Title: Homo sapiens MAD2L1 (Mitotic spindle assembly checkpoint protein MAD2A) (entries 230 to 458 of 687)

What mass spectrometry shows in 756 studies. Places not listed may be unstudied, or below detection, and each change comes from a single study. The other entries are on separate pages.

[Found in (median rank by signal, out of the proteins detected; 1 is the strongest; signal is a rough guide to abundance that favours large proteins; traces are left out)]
KM12L4a cells	no. 2300 of 5600 (1 study)
CaOV3 cells	no. 2100 of 5000 (1 study)
GP2d cells	no. 2400 of 6200 (1 study)
VCaP cells	no. 2400 of 6300 (2 studies, 1800 to 3000)
OCI-AML3 cells	no. 2000 of 4300 (3 studies, 990 to 2800)
AML cells	no. 2300 of 5800 (4 studies, 1500 to 2600)
BT-549 cells	no. 2400 of 5900 (4 studies, 2100 to 2800)
A549 cells	no. 2500 of 6700 (20 studies, middle half 2200 to 2900)
colon cancer cells	no. 2400 of 6100 (1 study)
myotubes	no. 2100 of 4800 (1 study)
ovarian tumor	no. 2800 of 8100 (2 studies, 2500 to 3100)
A549-hACE2 cells (Homo sapiens with Severe acute respiratory syndrome coronavirus 2)	no. 2500 of 6700 (1 study)
AGS cells	no. 2300 of 5300 (3 studies, 1200 to 2600)
Caki-1 cells	no. 1500 of 2200 (1 study)
OVCAR-8 cells	no. 2500 of 6300 (2 studies, 2100 to 2800)
KG-1 cells	no. 2400 of 6000 (1 study)
lung microvascular endothelial cells	no. 2100 of 4600 (1 study)
skull	no. 2300 of 5100 (1 study)
A-498 cells	no. 2300 of 5300 (2 studies, 2000 to 2600)
H4 neuroglioma cells	no. 1900 of 3500 (1 study)
N/TERT keratinocytes	no. 2200 of 4700 (1 study)
transplanted colon organoids	no. 2200 of 4700 (1 study)
U-87 MG cells	no. 2800 of 7900 (2 studies, 2700 to 3000)
Calu-3 cells (Homo sapiens with Severe acute respiratory syndrome coronavirus 2)	no. 2800 of 7400 (3 studies, 1900 to 2800)
MDA-MB-231-LM2 cells	no. 2400 of 5600 (1 study)
brain microvascular endothelial cells	no. 2200 of 4900 (5 studies, 2100 to 2900)
cultured breast cell line	no. 2700 of 6900 (1 study)
LN-229 cells	no. 1700 of 2900 (1 study)
bone marrow mesenchymal stem cells	no. 2400 of 5500 (2 studies, 2000 to 2800)
A549-hACE2 cells	no. 2700 of 6700 (1 study)
EBC-1 cells	no. 2700 of 7100 (1 study)
LM2 cells	no. 2800 of 7400 (1 study)
HK-2 cells	no. 2200 of 4600 (2 studies, 2200 to 2300)
SNU-387 cells	no. 2600 of 6300 (2 studies)
OE19 cells	no. 1900 of 3200 (1 study)
LP-1 cells	no. 3000 of 8100 (1 study)
A431/CCKBR cells	no. 2000 of 3500 (1 study)
EGI-1 cells	no. 2500 of 5800 (1 study)
RPTEC/TERT1 cells	no. 2100 of 4000 (1 study)
double-positive cells	no. 2600 of 5800 (1 study)
gastric cancer cell lines	no. 2900 of 7500 (1 study)
AsPC-1 cells	no. 2800 of 6700 (1 study)
vertebra	no. 2600 of 5700 (1 study)
ovarian clear cell carcinoma cells	no. 2700 of 6100 (1 study)
PSN1 cells	no. 3200 of 8900 (1 study)
foreskin fibroblasts	no. 2900 of 7200 (1 study)
T2 cells	no. 2400 of 4700 (1 study)
pancreatic stellate cells	no. 2200 of 4200 (1 study)
neutrophils	no. 1700 of 2500 (1 study)
induced neurons	no. 2900 of 7000 (4 studies, 2000 to 3800)
osteoblasts	no. 2900 of 7100 (1 study)
CHME3 cells	no. 2100 of 3800 (1 study)
cerebral organoids	no. 2700 of 6100 (6 studies, 1200 to 4500)
T47D cells	no. 2400 of 4800 (5 studies, 1600 to 2700)
THP-1 cells (Homo sapiens with Semliki Forest virus)	no. 2400 of 4900 (1 study)
colon goblet cells	no. 2900 of 6800 (1 study)
glioblastoma cells	no. 3000 of 7200 (3 studies, 2400 to 5000)
mammary xenograft tumor (Homo sapiens with Mus musculus)	no. 3200 of 8100 (1 study)
brain endothelial cells	no. 3300 of 8500 (1 study)
HSMM-C3 cells	no. 2300 of 4100 (1 study)
2102Ep cells	no. 2000 of 3200 (1 study)
prostate cancer cells	no. 3300 of 8400 (2 studies, 1600 to 4900)
SF188 cells	no. 1900 of 2800 (1 study)
MEL202 R625G-DEG cells	no. 3200 of 7900 (1 study)
Burkitt lymphoma tumor	no. 2500 of 4900 (1 study)
ARPE-19 cells	no. 2900 of 6600 (2 studies, 2200 to 3600)
astrocytes (Homo sapiens with Severe acute respiratory syndrome coronavirus 2)	no. 2700 of 5600 (1 study)
PNT1A cells	no. 2600 of 5300 (1 study)
cervical squamous cell carcinoma cells	no. 2900 of 6300 (1 study)
A549 cells (Homo sapiens with Simian adenovirus Y25 with Severe acute respiratory syndrome coronavirus 2)	no. 2900 of 6400 (1 study)
KBM-7 cells	no. 3100 of 7500 (1 study)
LS1034 cells	no. 3200 of 7900 (1 study)
MD55A3 cells	no. 3200 of 7700 (1 study)
astrocytes (Homo sapiens with Human immunodeficiency virus 1 with Severe acute respiratory syndrome coronavirus 2)	no. 2700 of 5600 (1 study)
WPMY-1 cells	no. 2000 of 3100 (1 study)
RCC4 cells	no. 2900 of 6300 (1 study)
SK-MEL-28 cells	no. 3800 of 11000 (1 study)
MOLT-16 cells	no. 2100 of 3400 (1 study)
astrocytes	no. 2300 of 4000 (3 studies, 730 to 2800)
head and neck squamous cell carcinoma tumor	no. 3600 of 9200 (1 study)
CCRF-CEM cells	no. 2200 of 3600 (1 study)
fibroblasts	no. 3200 of 7500 (2 studies, 2700 to 3800)
Hs 578T cells	no. 2800 of 5600 (2 studies, 2300 to 3300)
TEX cells	no. 3100 of 6800 (1 study)
P12-ICHIKAWA cells	no. 2200 of 3300 (1 study)
Panc-1 cells	no. 3100 of 6600 (5 studies, 2000 to 4100)
iPSC-derived dopaminergic neurons	no. 3600 of 8800 (1 study)
PEER cells	no. 2300 of 3400 (1 study)
glioblastoma stem cells	no. 2300 of 3400 (1 study)
HMC3 cells	no. 3500 of 8100 (2 studies, 1600 to 5400)
LOUCY cells	no. 2400 of 3600 (1 study)
colorectal tumor	no. 3500 of 8000 (2 studies, 2900 to 4100)
pericytes	no. 3200 of 6500 (1 study)
451Lu cells	no. 2500 of 4000 (1 study)
A549 cells (Homo sapiens with Influenza A virus)	no. 3300 of 7100 (4 studies, 1800 to 3900)
iPSC-derived cardiomyocytes	no. 3100 of 6400 (4 studies, 600 to 3700)
cancer cell lines	no. 3300 of 6900 (2 studies, 2200 to 4300)
A549-ACE2 cells (Homo sapiens with Severe acute respiratory syndrome-related coronavirus)	no. 3000 of 5700 (1 study)
iPSC-derived myoblasts	no. 3000 of 5700 (1 study)
mesenchymal stem cells	no. 3400 of 7500 (1 study)
HFF-1 cells	no. 2900 of 5400 (3 studies, 1100 to 2900)
keratinocytes	no. 2500 of 4100 (2 studies, 2300 to 2800)
pericytes (Homo sapiens with Human immunodeficiency virus 1 with Severe acute respiratory syndrome coronavirus 2)	no. 3200 of 6500 (1 study)
umbilical vein endothelial cells	no. 3100 of 5900 (2 studies, 2800 to 3300)
activated CD4+ T cells	no. 2300 of 3400 (1 study)
iPSC-derived neurons	no. 3500 of 7500 (4 studies, 850 to 4600)
SiHa cells (Homo sapiens with Human papillomavirus type 16)	no. 2500 of 3900 (1 study)
MDA-MB-468 cells	no. 3800 of 8800 (2 studies, 2900 to 4600)
TIG-3 cells	no. 3300 of 6700 (1 study)
cholangiocytes	no. 3500 of 7500 (1 study)
SU.86.86 cells	no. 3600 of 7900 (1 study)
Capan-2 cells	no. 2800 of 4900 (1 study)
breast tumor	no. 3000 of 5400 (2 studies, 2200 to 3800)
LNCaP AI cells	no. 3400 of 6700 (1 study)
liver sinusoidal endothelial cells	no. 3400 of 6800 (1 study)
HaCaT cells	no. 3800 of 8400 (3 studies, 2600 to 3900)
mesangial cells	no. 3400 of 6800 (1 study)
aortic endothelial cells	no. 3800 of 8600 (1 study)
skull bone marrow	no. 2700 of 4300 (1 study)
acute myeloid leukemia cells	no. 2700 of 4300 (1 study)
HCCLM3 cells	no. 3200 of 5800 (1 study)
pericytes (Homo sapiens with Severe acute respiratory syndrome coronavirus 2)	no. 3400 of 6500 (1 study)
THP-1 macrophages	no. 3100 of 5200 (2 studies, 2800 to 3300)
CuFi-5 cells	no. 2600 of 3700 (1 study)
SNU-423 cells	no. 3400 of 6600 (1 study)
HPAC cells	no. 3300 of 6100 (1 study)
OCI-Ly1 cells	no. 3800 of 7900 (1 study)
HPAF-II cells	no. 3000 of 4900 (1 study)
TT cells	no. 3800 of 8100 (1 study)
induced hepatocytes	no. 3300 of 5900 (1 study)
lung	no. 4200 of 9800 (2 studies, 3000 to 5500)
CD34+ bone marrow cells	no. 2800 of 4100 (1 study)
HFF-1 cells (Homo sapiens with Human betaherpesvirus 5)	no. 3100 of 5100 (1 study)
MDA-MB-415 cells	no. 2700 of 4000 (1 study)
bladder cancer cell lines	no. 3000 of 4900 (1 study)
AC16 cells (Homo sapiens with Severe acute respiratory syndrome coronavirus 2)	no. 2900 of 4400 (1 study)
fibroblasts (Homo sapiens with Murine respirovirus)	no. 3800 of 7300 (1 study)
naive pluripotent stem cells	no. 2900 of 4300 (1 study)
HUVEC-CS cells	no. 3400 of 5900 (1 study)
neurons	no. 3300 of 5800 (1 study)
K029A cells	no. 3600 of 6600 (1 study)
pancreas	no. 3500 of 6400 (1 study)
SW1990 cells	no. 3700 of 7000 (1 study)
RH36 cells	no. 2900 of 4300 (1 study)
MCF7 and T47D cells	no. 3900 of 7400 (1 study)
lentoid bodies	no. 4200 of 8700 (1 study)
gingival fibroblasts (Homo sapiens with Human alphaherpesvirus 1)	no. 3300 of 5200 (1 study)
ERα-CALUX cells	no. 3200 of 4700 (1 study)
COR-L24 cells	no. 4300 of 8500 (1 study)
differentiated neural progenitor cells	no. 3600 of 5900 (1 study)
iPSC-derived neural cells	no. 4200 of 8300 (1 study)
skin fibroblasts	no. 3900 of 6800 (2 studies, 2400 to 5300)
NCI-H1568 cells	no. 4000 of 7200 (1 study)
Hep3B2.1-7 cells	no. 3800 of 6600 (1 study)
SK-BR-3 cells	no. 3600 of 5700 (2 studies)
A549 cells (Homo sapiens with Human adenovirus C serotype 5)	no. 3600 of 5600 (1 study)
1BR3-hTERT cells	no. 4200 of 7400 (1 study)
blood neutrophils	no. 3400 of 5000 (1 study)
memory T cells	no. 3600 of 5500 (1 study)
granulosa cells	no. 3700 of 5700 (1 study)
colorectal cancer organoids	no. 3900 of 6300 (2 studies, 3700 to 4100)
dermal fibroblasts	no. 3900 of 6400 (3 studies, 2900 to 4500)
NCI-H660 cells	no. 4800 of 9500 (1 study)
liver metastasis	no. 4100 of 7000 (1 study)
naive T cells	no. 3600 of 5400 (1 study)
iPSC-derived retinal pigment epithelium	no. 4300 of 7600 (1 study)
cortical organoids	no. 3800 of 6100 (1 study)
BT-20 cells	no. 4400 of 8100 (1 study)
DKFZ-BT40 cells	no. 3700 of 5600 (1 study)
kidney endothelial cells	no. 4600 of 8500 (1 study)
enteroids	no. 4000 of 6300 (1 study)
midbrain organoids	no. 4000 of 6300 (1 study)
peripheral blood leukemia cells	no. 3800 of 5700 (2 studies)
CD34+ hematopoietic stem/progenitor cells	no. 4300 of 7000 (1 study)
skin tumor	no. 4100 of 6500 (1 study)
pancreatic neuroendocrine neoplasm	no. 4300 of 7000 (1 study)
HFFF-TERT fibroblasts (Homo sapiens with Vaccinia virus)	no. 4300 of 6900 (2 studies, 4000 to 4600)
iPSC-derived astrocytes	no. 4300 of 6900 (2 studies, 3900 to 4700)
iPSC-derived macrophages	no. 4900 of 9100 (1 study)
KYSE-270 cells	no. 4700 of 8300 (1 study)
D283 Med cells	no. 5100 of 9600 (1 study)
valve interstitial cells	no. 4600 of 7600 (1 study)
lung endothelial cells	no. 4900 of 8500 (1 study)
microglia	no. 4700 of 7200 (1 study)
cardiac endothelial cells	no. 5100 of 8400 (1 study)
renal proximal tubular epithelial cells	no. 4500 of 6400 (1 study)
retinal pigment epithelium	no. 4900 of 7100 (1 study)
RC-K8 cells	no. 5100 of 7800 (1 study)
kidney tubular epithelial cells	no. 5800 of 9200 (1 study)
NCI-H929 cells	no. 5700 of 8500 (1 study)
liver endothelial cells	no. 5700 of 8400 (1 study)

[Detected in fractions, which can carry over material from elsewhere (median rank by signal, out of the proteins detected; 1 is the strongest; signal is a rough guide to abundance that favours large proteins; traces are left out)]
NCI-H358 cells in decellularized lung scaffold, extracellular matrix extract (Homo sapiens with Rattus norvegicus)	no. 260 of 3000 (1 study)
HL-60 cells, nucleus	no. 240 of 1900 (1 study)
HEK293F cells, cytosol	no. 400 of 2900 (1 study)
HEK293F cells, cytoplasm	no. 580 of 5700 (1 study)
IMR-90 cells, soluble fraction	no. 650 of 7100 (1 study)
HEK293T cells, SEC61b-positive ER membrane vesicles	no. 350 of 1700 (1 study)
LS1034 cells, culture medium	no. 770 of 5700 (1 study)
U2OS cells, nucleus	no. 610 of 3100 (1 study)
MCF7 cells, extracellular vesicles	no. 610 of 2600 (1 study)
K562 cells, NP-40-soluble fraction	no. 950 of 5400 (1 study)
HEK293F cells, nucleus	no. 970 of 5100 (1 study)
COLO 205 cells, culture medium	no. 670 of 2200 (1 study)
Jurkat cells, extracellular vesicles	no. 990 of 4600 (1 study)
neuroblastoma xenograft, plasma membrane	no. 1100 of 4500 (1 study)
Huh7 cells, cytoplasm	no. 1500 of 5700 (1 study)
BLaER1 cells, chromatin	no. 1400 of 4800 (1 study)
A549 cells, late endosomes (Homo sapiens with Influenza A virus)	no. 2000 of 7200 (1 study)
HEK293T cells, microsomes	no. 1900 of 6400 (1 study)

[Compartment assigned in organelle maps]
cytosol	U2OS cells, Flp-In 293 cells, HEK293 cells, SGBS preadipocytes, A549 cells

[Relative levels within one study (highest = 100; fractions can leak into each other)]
SUM149PT cells 100, BT-20 cells 77, CAL-51 cells 71, HCC38 cells 70, down to HCC1419 cells 47
induced pluripotent stem cells 100, embryoid bodies 91, foreskin fibroblasts 53
RKO cells 100, induced pluripotent stem cells 49, HT-29 cells 36
embryoid bodies 100, embryonic stem cells 99, foreskin fibroblasts 45
embryonic stem cells 100, embryoid bodies 65, foreskin fibroblasts 51
PL-21 cells 100, SKM-1 cells 92, RS4;11 cells 83, HL-60 cells 82, down to KG-1 cells 31
SH-4 cells 100, SK-MEL-1 cells 76, RPMI-7951 cells 60, A375 cells 50, down to G-361 cells 28
SU.86.86 cells 100, TT cells 84, COR-L24 cells 73, KYSE-270 cells 48
induced pluripotent stem cells 100, HUVEC 14, iPSC-derived endothelial cells 14
HEK293T cells 100, SK-N-AS cells 93, Jurkat cells 84, CAL-33 cells 46
PH5CH hepatocytes 100, SNU-182 cells 99, Hep3B cells 73, HuH-6 cells 68, down to SNU-387 cells 31
Panc 10.05 cells 100, AsPC-1 cells 66, MIA PaCa-2 cells 62, HPAC cells 40, down to PANC-1 cells 22
PH5CH-LTm cells 100, PH5CM-LTb1 cells 91, PH5CH cells 80, SNU-182 cells 79, down to SNU-387 cells 25
NCI-H23 cells culture medium 100, NCI-H1975 cells culture medium 61, NCI-H1437 cells culture medium 47
A2780 cells 100, NIH:OVCAR-3 cells 84, ES-2 cells 82, IGROV1 cells 57, down to CaOV3 cells 25
fractions of neural stem cells: cytosol 100, whole 97, nucleus 47
NOMO-1 cells 100, K562 cells 79, MOLM-16 cells 41
MDA-MB-231 cells 100, BT-549 cells 49, MCF10A cells 38
fractions of MDA-MB-231 cells: blebbisomes 100, motile vesicles 86, large extracellular vesicles 77, small extracellular vesicles 30